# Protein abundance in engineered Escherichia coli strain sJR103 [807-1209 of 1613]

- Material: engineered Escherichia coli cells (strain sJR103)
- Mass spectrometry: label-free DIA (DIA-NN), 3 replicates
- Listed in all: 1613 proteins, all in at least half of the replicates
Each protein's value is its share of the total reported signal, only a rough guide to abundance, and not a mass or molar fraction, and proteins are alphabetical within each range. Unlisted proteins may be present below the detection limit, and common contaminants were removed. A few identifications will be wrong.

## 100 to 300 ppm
- codA
- cyaY
- erpA
- fadD
- gmhB
- gshA
- hemC
- hemN
- livJ
- lolE
- malM
- metH
- metL
- mipA
- mnmA
- msbA
- nagE
- rlmL
- rpmH
- rsmB
- rsuA
- slt
- ubiD
- ubiF
- uvrD
- uxuB
- ydcH
- ydcI
- ydcJ
- yehZ
- yggL
- yghA
- yjdC
- yjiA
- ynjE
- yqcA
- yqjG

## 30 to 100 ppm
- actP
- adhP
- alaC
- ansA
- ansB
- aphA
- araF
- arcB
- argE
- argP
- aroA
- aroB
- aroC
- aroD
- aroE
- aroH
- artP
- astD
- atpB
- bioA
- blc
- bolA
- carB
- cdd
- cheB
- cmoA
- coaA
- cobB
- corA
- cpoB
- creA
- cspD
- cycA
- cysA
- cysD
- cysH
- damX
- dapB
- dapE
- darP
- dcd
- dctA
- dcuA
- ddpA
- def
- dgkA
- dhaL
- dhaM
- dnaA
- dnaX
- dppB
- dsbC
- dut
- edd
- entA
- entC
- entE
- entF
- erfK
- evgA
- exbB
- fabY
- fadJ
- fadR
- fdhE
- fdx
- fic
- fkpB
- flgH
- fliG
- fliN
- folA
- folC
- folX
- fpr
- frmR
- frsA
- fruA
- fruB
- ftsA
- ftsE
- fucO
- gadC
- galE
- galK
- garR
- gcvR
- ggt
- glnQ
- gloA
- glpX
- gmk
- gph
- gsiB
- hdeB
- hemG
- hflD
- hisC
- hisD
- hisF
- hmp
- hscB
- htpX
- hybC
- iadA
- ibaG
- ilvA
- ilvG
- ilvN
- iscA
- iscX
- ispA
- ispB
- kdgK
- kdsC
- lamB
- lepB
- letB
- leuC
- leuD
- lexA
- lhgD
- lnt
- lolD
- lplA
- lptA
- lptE
- lpxA
- lpxM
- lysU
- mak
- malQ
- malS
- manY
- mdh
- mdoD
- menI
- metAS
- metJ
- metN
- mgtA
- mioC
- mlaD
- mlaF
- mnmE
- mntR
- moaC
- moaE
- mog
- mppA
- mrcB
- msrC
- mtfA
- mug
- murC
- murD
- murG
- mutS
- nagA
- nagC
- nagD
- nagZ
- narL
- nfi
- nhaB
- nlpA
- nlpD
- nrdE
- nrdR
- nudE
- nuoA
- nuoH
- nuoL
- nupC
- oppC
- otsA
- otsB
- parE
- patA
- pepE
- pflA
- phoB
- phoU
- pitA
- plsX
- potF
- ppk
- ppnP
- ppsR
- ppx
- proP
- proX
- proXp-y
- prpB
- pspB
- pspE
- ptsP
- purD
- purT
- pyrD
- pyrI
- qmcA
- queC
- queF
- rbsD
- rcsD
- rcsF
- rdgB
- relA
- ribA
- ribD
- ribF
- rihA
- rihC
- rimM
- rlmB
- rlmE
- rlmH
- rlmI
- rlmJ
- rlpA
- rluB
- rluC
- rluD
- rmf
- rnc
- rng
- rof
- rpiR
- rpoE
- rraB
- rsd
- rseB
- rsfS
- rsgA
- rsmA
- rsmC
- rsmG
- rsmI
- rsmJ
- rstA
- sbp
- sdhE
- secF
- secG
- selA
- selO
- serB
- slyA
- smpB
- sodC
- sohB
- solA
- speE
- spy
- sspB
- stpA
- sucD
- sufS
- surE
- tcyN
- tcyP
- tesB
- thiI
- thiL
- thyA
- tolQ
- trg
- trhP
- trmA
- trmB
- tsaC
- tsaD
- tsaE
- tyrA
- tyrR
- uidA
- ung
- uspD
- uup
- uvrB
- uxaB
- wbbK
- wecE
- wzzE
- xylF
- yadG
- yajL
- ybaL
- ybcJ
- ybdF
- ybdL
- ybfF
- ybgS
- ybhB
- ybhG
- ycbB
- ycbZ
- ycdX
- yceB
- yceD
- ycfH
- ycgB
- ycgM
- ycgR
- yciI
- ycjF
- ycjG
- ydbK
- ydcF
- ydcY
- ydeN
- ydgJ
- ydhR
- ydiH
- ydiZ
- yeaH
- yeaO
- yeaY
- yecD
- yecM
- yedD
- yedP
- yegP
- yejL
- yfcD
- yfcF
- yfcH
- yfeY
- yfgD
- yfiH
- ygaM
- ygfB
- ygiC
- ygiF
- ygjR
- yhaJ
- yhbO
- yhbW
- yhfA
- yhgF
- yhjJ
- yibL
- yibT
- yicH
- yidA
- yigB
- yigL
- yihX
- yiiM
- yjaG
- yjbR
- yjcH
- yjdM
- yjeI
- yjgR
- ykgE
- ymdB
- ynfB
- yoaB
- yqjE
- ysgA
- ytfP
- zapA
- zapE
- zipA